## Plasmodium falciparum 1-cys peroxiredoxin (PF3D7_0802200) [Q8IAM2]

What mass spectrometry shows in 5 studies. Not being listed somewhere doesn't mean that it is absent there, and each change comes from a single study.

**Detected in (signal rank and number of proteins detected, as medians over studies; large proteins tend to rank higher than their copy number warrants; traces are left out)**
  stage V gametocytes [rank 140 of 2300 (1 study)]
  cultured cells [rank 360 of 4100 (1 study)]
  cultured cells (Plasmodium falciparum with Homo sapiens) [rank 370 of 2500 (1 study)]
  gametocytes [rank 1100 of 4300 (1 study)]

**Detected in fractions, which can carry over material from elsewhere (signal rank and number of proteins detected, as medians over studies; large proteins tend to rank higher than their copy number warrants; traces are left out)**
  gametocytes, 25-35% sucrose fraction [rank 490 of 1600 (1 study)]
  gametocytes, 45-60% sucrose fraction [rank 510 of 1700 (1 study)]

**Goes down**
  Plasmodium falciparum parasites in cultured human red blood cells, whole cell lysate; GID2 knockout vs wild type: 1.6x (n=5)

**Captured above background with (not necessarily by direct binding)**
  click-chemistry pull-downs of alkylated proteins from Plasmodium falciparum-infected human red blood cells; OZ727 probe (1 h) vs DMSO: 12x (n=6)